## GLOD4 – Glyoxalase domain containing 4 in Macaca fascicularis

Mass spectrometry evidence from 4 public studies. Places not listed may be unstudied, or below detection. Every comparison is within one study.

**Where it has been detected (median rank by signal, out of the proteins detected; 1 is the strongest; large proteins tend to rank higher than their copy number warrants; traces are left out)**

spinal cord: rank 650 of 5200 (1 study)
cerebral cortex: rank 670 of 5300 (1 study)
liver: rank 820 of 4300 (1 study)
sperm: rank 1000 of 1500 (1 study)

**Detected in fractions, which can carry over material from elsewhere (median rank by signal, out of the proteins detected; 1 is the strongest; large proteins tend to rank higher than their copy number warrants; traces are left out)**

cerebral cortex, synaptosomes: rank 220 of 7900 (1 study)